## Protein content of human LNCaP prostate cancer cells grown in steroid-depleted medium (rows 1–258 of 6726)

LNCaP is an androgen-responsive prostate adenocarcinoma cell line derived from a lymph-node metastasis, and it expresses the androgen receptor. These cells were grown for several days in phenol red-free medium with charcoal-stripped serum, which removes most steroid hormones. They then received only the ethanol vehicle before whole-cell lysis in RIPA buffer for label-free DIA proteomics.

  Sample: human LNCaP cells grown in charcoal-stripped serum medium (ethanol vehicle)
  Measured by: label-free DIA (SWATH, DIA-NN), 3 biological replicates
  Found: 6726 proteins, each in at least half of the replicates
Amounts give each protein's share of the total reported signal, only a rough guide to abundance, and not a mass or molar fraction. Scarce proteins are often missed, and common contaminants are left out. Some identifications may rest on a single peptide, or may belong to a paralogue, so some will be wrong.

rank	gene_name	protein	abundance (%)
1	H4C1	Histone H4	0.93
2	TUBA1C	Tubulin alpha-1C chain	0.83
3	MIF	Macrophage migration inhibitory factor	0.65
4	HSPE1	10 kDa heat shock protein, mitochondrial	0.61
5	HSP90AB1	Heat shock protein HSP 90-beta	0.59
6	H1-4	Histone H1.4	0.56
7	ACTG1	Actin, cytoplasmic 2	0.56
8	PRDX1	Peroxiredoxin-1	0.55
9	HSPA8	Heat shock cognate 71 kDa protein	0.55
10	H2BC12/H2BC5/H2BC4/…	Histone H2B type 1-K	0.54
11	H2AX	Histone H2AX	0.51
12	HSP90AA1	Heat shock protein HSP 90-alpha	0.51
13	TUBB4B	Tubulin beta-4B chain	0.49
14	YWHAE	14-3-3 protein epsilon	0.45
15	PPIA	Peptidyl-prolyl cis-trans isomerase A	0.45
16	SLC25A5	ADP/ATP translocase 2	0.43
17	LDHA	L-lactate dehydrogenase A chain	0.4
18	NME1	Nucleoside diphosphate kinase A	0.4
19	PKM	Pyruvate kinase PKM	0.4
20	TUBB	Tubulin beta chain	0.39
21	HSPD1	60 kDa heat shock protein, mitochondrial	0.38
22	H3-7	Histone H3-7	0.38
23	H1-5	Histone H1.5	0.38
24	ENO1	Alpha-enolase	0.38
25	H3C1/H3-3A/H3-4/…	Histone H3.1	0.36
26	PRDX6	Peroxiredoxin-6	0.35
27	GAPDH	Glyceraldehyde-3-phosphate dehydrogenase	0.34
28	TPI1	Triosephosphate isomerase	0.33
29	EEF2	Elongation factor 2	0.32
30	RAN	GTP-binding nuclear protein Ran	0.32
31	LDHB	L-lactate dehydrogenase B chain	0.32
32	CFL1	Cofilin-1	0.31
33	NPM1	Nucleophosmin	0.3
34	RPL27A	Large ribosomal subunit protein uL15	0.3
35	RPS25	Small ribosomal subunit protein eS25	0.29
36	HSP90B1	Endoplasmin	0.28
37	ATP5F1A	ATP synthase F(1) complex subunit alpha, mitochondrial	0.27
38	PGK1	Phosphoglycerate kinase 1	0.27
39	SLC25A3	Solute carrier family 25 member 3	0.27
40	TUBA4A	Tubulin alpha-4A chain	0.26
41	PFN1	Profilin-1	0.25
42	MDH2	Malate dehydrogenase, mitochondrial	0.25
43	RPS8	Small ribosomal subunit protein eS8	0.25
44	PTMA	Prothymosin alpha	0.25
45	ALDOA	Fructose-bisphosphate aldolase A	0.25
46	CKB	Creatine kinase B-type	0.24
47	HNRNPA2B1	Heterogeneous nuclear ribonucleoproteins A2/B1	0.24
48	ATP5F1B	ATP synthase F(1) complex subunit beta, mitochondrial	0.23
49	PPIB	Peptidyl-prolyl cis-trans isomerase B	0.23
50	H2BC26	Histone H2B type 3-B	0.23
51	NCL	Nucleolin	0.22
52	RPS9	Small ribosomal subunit protein uS4	0.22
53	RAB1B	Ras-related protein Rab-1B	0.22
54	PTGES3	Prostaglandin E synthase 3	0.22
55	YWHAZ	14-3-3 protein zeta/delta	0.22
56	PHGDH	D-3-phosphoglycerate dehydrogenase	0.21
57	PRDX2	Peroxiredoxin-2	0.21
58	PCBP2	Poly(rC)-binding protein 2	0.21
59	EIF4A1	Eukaryotic initiation factor 4A-I	0.21
60	RPS27A	Ubiquitin-ribosomal protein eS31 fusion protein	0.21
61	ACTG2	Actin, gamma-enteric smooth muscle	0.2
62	H2AC11/H2AC7/H2AC20/…	Histone H2A type 1	0.2
63	RPS6	Small ribosomal subunit protein eS6	0.2
64	GPI	Glucose-6-phosphate isomerase	0.19
65	H1-2	Histone H1.2	0.19
66	RPS16	Small ribosomal subunit protein uS9	0.19
67	PARK7	Parkinson disease protein 7	0.19
68	RPS18	Small ribosomal subunit protein uS13	0.19
69	RPL7A	Large ribosomal subunit protein eL8	0.19
70	SEC11A	Signal peptidase complex catalytic subunit SEC11A	0.19
71	RPL26	Large ribosomal subunit protein uL24	0.19
72	CS	Citrate synthase, mitochondrial	0.18
73	ARF1	ADP-ribosylation factor 1	0.18
74	RPL12	Large ribosomal subunit protein uL11	0.18
75	PEBP1	Phosphatidylethanolamine-binding protein 1	0.18
76	RPL4	Large ribosomal subunit protein uL4	0.18
77	PDIA3	Protein disulfide-isomerase A3	0.18
78	RPS21	Small ribosomal subunit protein eS21	0.18
79	RPL7	Large ribosomal subunit protein uL30	0.18
80	RPS14	Small ribosomal subunit protein uS11	0.18
81	RPS3	Small ribosomal subunit protein uS3	0.17
82	RPS3A	Small ribosomal subunit protein eS1	0.17
83	RPS2	Small ribosomal subunit protein uS5	0.17
84	FAU	Ubiquitin-like FUBI-ribosomal protein eS30 fusion protein	0.17
85	HNRNPU	Heterogeneous nuclear ribonucleoprotein U	0.17
86	EEF1A1/EEF1A1P5	Elongation factor 1-alpha 1	0.17
87	HNRNPC	Heterogeneous nuclear ribonucleoproteins C1/C2	0.17
88	RPL13	Large ribosomal subunit protein eL13	0.17
89	IDH1	Isocitrate dehydrogenase [NADP] cytoplasmic	0.17
90	RPL14	Large ribosomal subunit protein eL14	0.16
91	RPS28	Small ribosomal subunit protein eS28	0.16
92	RPS26	Small ribosomal subunit protein eS26	0.16
93	RPS13	Small ribosomal subunit protein uS15	0.16
94	HNRNPK	Heterogeneous nuclear ribonucleoprotein K	0.16
95	SFN	14-3-3 protein sigma	0.16
96	HSPB1	Heat shock protein beta-1	0.16
97	CALR	Calreticulin	0.15
98	CNDP2	Cytosolic non-specific dipeptidase	0.15
99	HSPA9	Stress-70 protein, mitochondrial	0.15
100	HSPA5	Endoplasmic reticulum chaperone BiP	0.15
101	KRT18	Keratin, type I cytoskeletal 18	0.15
102	H2AZ1/H2AZ2	Histone H2A.Z	0.15
103	SRSF3	Serine/arginine-rich splicing factor 3	0.15
104	RPL15	Large ribosomal subunit protein eL15	0.15
105	SRSF6	Serine/arginine-rich splicing factor 6	0.15
106	RPLP0	Large ribosomal subunit protein uL10	0.15
107	XRCC5	X-ray repair cross-complementing protein 5	0.15
108	RPL6	Large ribosomal subunit protein eL6	0.15
109	RPL11	Large ribosomal subunit protein uL5	0.15
110	RPLP2	Large ribosomal subunit protein P2	0.15
111	PGAM1	Phosphoglycerate mutase 1	0.15
112	RPL30	Large ribosomal subunit protein eL30	0.15
113	PCBP1	Poly(rC)-binding protein 1	0.14
114	DDX17	Probable ATP-dependent RNA helicase DDX17	0.14
115	SELENBP1	Methanethiol oxidase	0.14
116	RPS7	Small ribosomal subunit protein eS7	0.14
117	EEF1D	Elongation factor 1-delta	0.14
118	HNRNPD	Heterogeneous nuclear ribonucleoprotein D0	0.14
119	RPL27	Large ribosomal subunit protein eL27	0.14
120	ATP1A1	Sodium/potassium-transporting ATPase subunit alpha-1	0.14
121	RPL34	Large ribosomal subunit protein eL34	0.14
122	RPL10A	Large ribosomal subunit protein uL1	0.14
123	RPS4X	Small ribosomal subunit protein eS4, X isoform	0.14
124	RPL17	Large ribosomal subunit protein uL22	0.14
125	SET	Protein SET	0.14
126	RPS15A	Small ribosomal subunit protein uS8	0.14
127	RPL8	Large ribosomal subunit protein uL2	0.14
128	RPSA	Small ribosomal subunit protein uS2	0.13
129	RPL31	Large ribosomal subunit protein eL31	0.13
130	PHB1	Prohibitin 1	0.13
131	RPL13A	Large ribosomal subunit protein uL13	0.13
132	AHCY	Adenosylhomocysteinase	0.13
133	POLD1	DNA polymerase delta catalytic subunit	0.13
134	RPL21	Large ribosomal subunit protein eL21	0.13
135	RPS20	Small ribosomal subunit protein uS10	0.13
136	NME2	Nucleoside diphosphate kinase B	0.13
137	RPL24	Large ribosomal subunit protein eL24	0.13
138	TRIM28	Transcription intermediary factor 1-beta	0.13
139	RPL18	Large ribosomal subunit protein eL18	0.13
140	TPM4	Tropomyosin alpha-4 chain	0.13
141	CCT8	T-complex protein 1 subunit theta	0.13
142	FBL	rRNA 2'-O-methyltransferase fibrillarin	0.13
143	PRDX3	Thioredoxin-dependent peroxide reductase, mitochondrial	0.12
144	CDK1	Cyclin-dependent kinase 1	0.12
145	TAGLN2	Transgelin-2	0.12
146	SHMT2	Serine hydroxymethyltransferase, mitochondrial	0.12
147	PKP4	Plakophilin-4	0.12
148	PAICS	Bifunctional phosphoribosylaminoimidazole carboxylase/phosphoribosylaminoimidazole succinocarboxamide synthetase	0.12
149	RACK1	Small ribosomal subunit protein RACK1	0.12
150	VCP	Transitional endoplasmic reticulum ATPase	0.12
151	UBE2N	Ubiquitin-conjugating enzyme E2 N	0.12
152	CKMT1A	Creatine kinase U-type, mitochondrial	0.12
153	PPA1	Inorganic pyrophosphatase	0.12
154	KRT8	Keratin, type II cytoskeletal 8	0.12
155	TXN	Thioredoxin	0.12
156	RPL19	Large ribosomal subunit protein eL19	0.12
157	EEF1G	Elongation factor 1-gamma	0.12
158	HMGB1	High mobility group protein B1	0.12
159	PRDX5	Peroxiredoxin-5, mitochondrial	0.12
160	STIP1	Stress-induced-phosphoprotein 1	0.12
161	TALDO1	Transaldolase	0.12
162	YWHAG	14-3-3 protein gamma	0.11
163	PA2G4	Proliferation-associated protein 2G4	0.11
164	VDAC1	Non-selective voltage-gated ion channel VDAC1	0.11
165	PHB2	Prohibitin-2	0.11
166	MACROH2A1	Core histone macro-H2A.1	0.11
167	SNRPE	Small nuclear ribonucleoprotein E	0.11
168	RPS19	Small ribosomal subunit protein eS19	0.11
169	HNRNPH1	Heterogeneous nuclear ribonucleoprotein H	0.11
170	EEF1B2	Elongation factor 1-beta	0.11
171	HINT1	Adenosine 5'-monophosphoramidase HINT1	0.11
172	DDT	D-dopachrome decarboxylase	0.11
173	ITPRID2	Protein ITPRID2	0.11
174	CLTC	Clathrin heavy chain 1	0.11
175	RPL3	Large ribosomal subunit protein uL3	0.11
176	RPL36	Large ribosomal subunit protein eL36	0.11
177	ATP5MG	ATP synthase F(0) complex subunit g, mitochondrial	0.11
178	IMPDH2	Inosine-5'-monophosphate dehydrogenase 2	0.1
179	ILF3	Interleukin enhancer-binding factor 3	0.1
180	SLC25A6	ADP/ATP translocase 3	0.1
181	HNRNPA1	Heterogeneous nuclear ribonucleoprotein A1	0.1
182	ETFA	Electron transfer flavoprotein subunit alpha, mitochondrial	0.1
183	ECH1	Delta(3,5)-Delta(2,4)-dienoyl-CoA isomerase, mitochondrial	0.1
184	NAP1L1	Nucleosome assembly protein 1-like 1	0.1
185	RPL23A	Large ribosomal subunit protein uL23	0.1
186	RPL35	Large ribosomal subunit protein uL29	0.1
187	FASN	Fatty acid synthase	0.1
188	YBX1	Y-box-binding protein 1	0.1
189	P4HB	Protein disulfide-isomerase	0.1
190	FKBP4	Peptidyl-prolyl cis-trans isomerase FKBP4	0.1
191	ILF2	Interleukin enhancer-binding factor 2	0.1
192	RPS27	Small ribosomal subunit protein eS27	0.099
193	XRCC6	X-ray repair cross-complementing protein 6	0.099
194	COX4I1	Cytochrome c oxidase subunit 4 isoform 1, mitochondrial	0.099
195	PSAT1	Phosphoserine aminotransferase	0.099
196	PPA2	Inorganic pyrophosphatase 2, mitochondrial	0.098
197	NONO	Non-POU domain-containing octamer-binding protein	0.097
198	PTBP1	Polypyrimidine tract-binding protein 1	0.097
199	BLVRB	Flavin reductase (NADPH)	0.095
200	GOT2	Aspartate aminotransferase, mitochondrial	0.094
201	YWHAB	14-3-3 protein beta/alpha	0.094
202	RPL32	Large ribosomal subunit protein eL32	0.094
203	SRSF2	Serine/arginine-rich splicing factor 2	0.093
204	RPL36A	Large ribosomal subunit protein eL42	0.093
205	TKT	Transketolase	0.093
206	ATP1B1	Sodium/potassium-transporting ATPase subunit beta-1	0.093
207	RPL29	Large ribosomal subunit protein eL29	0.093
208	CSE1L	Exportin-2	0.093
209	GLO1	Lactoylglutathione lyase	0.092
210	RPL18A	Large ribosomal subunit protein eL20	0.092
211	RPS12	Small ribosomal subunit protein eS12	0.092
212	RPS11	Small ribosomal subunit protein uS17	0.092
213	VDAC2	Non-selective voltage-gated ion channel VDAC2	0.092
214	GSR	Glutathione reductase, mitochondrial	0.091
215	ARHGDIA	Rho GDP-dissociation inhibitor 1	0.091
216	PRPS1	Ribose-phosphate pyrophosphokinase 1	0.09
217	MDH1	Malate dehydrogenase, cytoplasmic	0.09
218	TUFM	Elongation factor Tu, mitochondrial	0.09
219	CPNE3	Copine-3	0.089
220	SORD	Sorbitol dehydrogenase	0.089
221	ANP32A	Acidic leucine-rich nuclear phosphoprotein 32 family member A	0.089
222	RHOA	Transforming protein RhoA	0.088
223	GDI2	Rab GDP dissociation inhibitor beta	0.088
224	FUS	RNA-binding protein FUS	0.087
225	APEX1	DNA repair nuclease/redox regulator APEX1	0.087
226	ETFB	Electron transfer flavoprotein subunit beta	0.087
227	ANP32B	Acidic leucine-rich nuclear phosphoprotein 32 family member B	0.086
228	RAB5C	Ras-related protein Rab-5C	0.086
229	DDX39B	Spliceosome RNA helicase DDX39B	0.085
230	PCNA	Proliferating cell nuclear antigen	0.085
231	SUMO2	Small ubiquitin-related modifier 2	0.084
232	PTMS	Parathymosin	0.084
233	SNRPD3	Small nuclear ribonucleoprotein Sm D3	0.084
234	PABPC1	Polyadenylate-binding protein 1	0.083
235	APRT	Adenine phosphoribosyltransferase	0.083
236	RBBP4	Histone-binding protein RBBP4	0.083
237	MYL12B/MYL12A	Myosin regulatory light chain 12B	0.082
238	TRAP1	Heat shock protein 75 kDa, mitochondrial	0.081
239	HSPA1A/HSPA1B	Heat shock 70 kDa protein 1A	0.08
240	AARS1	Alanine--tRNA ligase, cytoplasmic	0.08
241	RPL10	Large ribosomal subunit protein uL16	0.08
242	SOD1	Superoxide dismutase [Cu-Zn]	0.08
243	ATP5PO	ATP synthase peripheral stalk subunit OSCP, mitochondrial	0.08
244	PSMA6	Proteasome subunit alpha type-6	0.079
245	SND1	Staphylococcal nuclease domain-containing protein 1	0.079
246	PARP1	Poly [ADP-ribose] polymerase 1	0.078
247	UBA1	Ubiquitin-like modifier-activating enzyme 1	0.078
248	MYH9	Myosin-9	0.078
249	ATIC	Bifunctional purine biosynthesis protein ATIC	0.077
250	RPS10	Small ribosomal subunit protein eS10	0.077
251	ST13	Hsc70-interacting protein	0.076
252	RPS23	Small ribosomal subunit protein uS12	0.076
253	HNRNPM	Heterogeneous nuclear ribonucleoprotein M	0.075
254	TBCA	Tubulin-specific chaperone A	0.075
255	RANBP1	Ran-specific GTPase-activating protein	0.075
256	GEMIN4	Gem-associated protein 4	0.074
257	CTSD	Cathepsin D	0.074
258	ANXA5	Annexin A5	0.074

The most abundant proteins are those expected of a dividing cultured cell: histones, tubulins, actin, cytosolic and mitochondrial chaperones, and glycolytic enzymes such as LDHA, PKM, ENO1 and GAPDH. Peroxiredoxins 1 and 6 rank high, which fits the abundance of antioxidant enzymes in these cells. AZGP1, a protein secreted by prostate cells under androgen control, is detected only at a low level in this hormone-depleted state.